## PPM1G, Protein phosphatase, Mg2+/Mn2+ dependent 1G in Canis lupus

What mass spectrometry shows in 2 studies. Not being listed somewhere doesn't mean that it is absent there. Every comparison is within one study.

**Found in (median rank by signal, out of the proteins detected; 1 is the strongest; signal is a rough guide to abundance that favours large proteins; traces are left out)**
  SI-6 cells (Canis lupus familiaris with Influenza A virus) [rank 510 of 1300 (1 study)]
  MDCK cells (Canis lupus familiaris with Influenza A virus) [rank 520 of 1300 (1 study)]
  endothelial colony-forming cells [rank 2100 of 7200 (1 study)]